## Spindlin-1 (spina) in Danio rerio

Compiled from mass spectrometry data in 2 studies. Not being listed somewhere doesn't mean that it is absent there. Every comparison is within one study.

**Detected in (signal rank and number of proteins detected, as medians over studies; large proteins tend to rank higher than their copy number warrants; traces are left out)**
* larva: rank 3900 of 6000 (1 study)
* PAC2 cells: rank 4200 of 6400 (1 study)

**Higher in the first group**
* day 14 (stationary phase) vs day 8 (exponential phase) [zebrafish PAC2 embryonic cell line cultured cells]: 1.8-fold (n=4)
* day 28 (late stationary phase) vs day 4 (early exponential phase) [zebrafish PAC2 embryonic cell line cultured cells]: 1.8-fold (n=3)
* day 18 (early stationary phase) vs day 7 (mid-exponential phase) [zebrafish PAC2 embryonic cell line cultured cells]: 1.8-fold (n=3)